## chpf-1 (Calcineurin-like EF-Hand Protein Family member) in Caenorhabditis elegans

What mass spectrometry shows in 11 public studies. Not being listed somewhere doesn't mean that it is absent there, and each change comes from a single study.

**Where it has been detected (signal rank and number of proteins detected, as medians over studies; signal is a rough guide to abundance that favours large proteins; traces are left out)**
• young adult: no. 1700 of 4900 (1 study)
• intestine: no. 1400 of 2100 (1 study)
• whole organism: no. 2200 of 5100 (3 studies, 1700 to 3500)
• larva: no. 2000 of 3300 (1 study)
• dauer larva: no. 2000 of 3100 (1 study)
• whole animal: no. 3000 of 6000 (1 study)
• whole body: no. 2900 of 5100 (4 studies, 2600 to 3500)

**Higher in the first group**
• day 15 vs day 1 of adulthood, wild type — whole adult C. elegans worms — 1.7× (n=4)

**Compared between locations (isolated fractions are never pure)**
• gonad vs intestine, single-worm tissue — Caenorhabditis elegans — quantified only in intestine, 1 worm (n=6)
• gonad vs intestine, tissue pooled from five worms — Caenorhabditis elegans — 25× lower (n=4)
• gonad vs intestine — Caenorhabditis elegans — quantified only in intestine (n=3)